Labeo rohita ROHU_026445 Cathepsin D

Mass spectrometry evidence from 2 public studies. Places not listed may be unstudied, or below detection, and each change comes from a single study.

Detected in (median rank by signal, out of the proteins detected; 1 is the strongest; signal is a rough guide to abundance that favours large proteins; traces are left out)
kidney (Labeo rohita with Edwardsiella tarda); rank 150 of 660 (1 study)
kidney; rank 180 of 820 (1 study)
intestine; rank 380 of 2000 (1 study)